**RABA1A (Ras-related protein RABA1a) in Arabidopsis thaliana**

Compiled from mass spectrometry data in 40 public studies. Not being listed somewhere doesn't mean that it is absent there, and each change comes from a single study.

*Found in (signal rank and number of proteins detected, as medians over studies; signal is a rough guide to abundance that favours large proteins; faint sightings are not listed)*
* seed — no. 670 of 7800 (1 study)
* seedling (Arabidopsis thaliana with Actinacidiphila cocklensis) — no. 970 of 2400 (1 study)
* seedling (Arabidopsis thaliana with Actinacidiphila bryophytorum) — no. 980 of 2400 (1 study)
* leaf epidermis (Arabidopsis thaliana with Fusarium graminearum) — no. 1300 of 3600 (1 study)
* root — no. 1800 of 5700 (6 studies, 1200 to 3300)
* dry seed — no. 1400 of 2800 (1 study)
* seedling — no. 1800 of 4100 (8 studies, middle half 1300 to 2100)
* cell suspension culture — no. 2000 of 4800 (1 study)
* leaf epidermis — no. 1800 of 3700 (1 study)
* rosette — no. 2100 of 4600 (2 studies)
* cultured cells — no. 1900 of 3500 (3 studies, 1500 to 2200)
* leaf — no. 1800 of 3100 (4 studies, 1500 to 3000)
* shoot — no. 2200 of 4400 (5 studies, 1900 to 3700)
* whole plant — no. 2400 of 4600 (5 studies, 1400 to 4500)

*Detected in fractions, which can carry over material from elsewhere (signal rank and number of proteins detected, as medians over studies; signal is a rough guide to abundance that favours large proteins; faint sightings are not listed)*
* shoot, thylakoids — no. 330 of 2600 (1 study)
* seed, polysomes — no. 730 of 5300 (1 study)
* seed, monosomes — no. 970 of 6300 (1 study)
* cultured cells, clathrin-coated vesicles — no. 860 of 3400 (1 study)
* chloroplasts — no. 930 of 3700 (1 study)
* root, plasma membrane — no. 1300 of 4800 (1 study)

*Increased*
* rosette leaves of hydroponically grown Arabidopsis thaliana Col-0 plants; simultaneous copper and iron deficiency vs control: 1.6-fold (n=4)
* seeds of Arabidopsis thaliana accession Cvi-0; imbibed (48 h) vs after-ripened seeds, monosomal fraction: 1.8-fold (n=3)
* seedlings of Arabidopsis thaliana Col-0; 150 mM NaCl for 2 days vs untreated, in Col-0: 2.4-fold (n=3)

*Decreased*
* Arabidopsis thaliana Col-0 plants; carbon starvation vs control with carbon: 2.3-fold (n=4)
* Arabidopsis thaliana Col-0 plants; nitrogen starvation vs control with nitrogen: 3.4-fold (n=4)
* Arabidopsis thaliana plants; carbon starvation vs control with carbon, in atg5 knockout: 1.7-fold (n=4)
* Arabidopsis thaliana plants; nitrogen starvation vs control with nitrogen, in atg8 nine-gene mutant: 1.8-fold (n=4)